**Vha14-1 (V-type proton ATPase subunit F 1) in Drosophila melanogaster**

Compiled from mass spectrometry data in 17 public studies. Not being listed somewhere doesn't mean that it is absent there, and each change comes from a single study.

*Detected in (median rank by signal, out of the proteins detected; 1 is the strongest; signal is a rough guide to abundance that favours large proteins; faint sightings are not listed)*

• larva; no. 630 of 5100 (2 studies, 360 to 900)
• female reproductive tract; no. 400 of 1700 (1 study)
• head; no. 720 of 5300 (3 studies, 520 to 1700)
• midgut; no. 430 of 1900 (2 studies, 230 to 640)
• testis; no. 910 of 5700 (1 study)
• preblastoderm embryo extract; no. 610 of 2500 (1 study)
• whole body; no. 720 of 3100 (3 studies, 350 to 1100)
• S2R+ cells; no. 1100 of 4200 (1 study)
• flight muscle; no. 830 of 2200 (1 study)
• prepupa; no. 1900 of 6900 (1 study)

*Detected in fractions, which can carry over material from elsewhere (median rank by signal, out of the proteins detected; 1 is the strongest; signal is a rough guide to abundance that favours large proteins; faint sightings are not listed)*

• L2-4 cells, membranes; no. 540 of 3900 (1 study)
• L2-4 cells, cytoplasm; no. 520 of 3300 (1 study)
• brain, mitochondria; no. 610 of 2000 (1 study)
• L2-4 cells, soluble nuclear extract; no. 860 of 3800 (1 study)
• S2 cells, lipid droplets; no. 1200 of 4100 (1 study)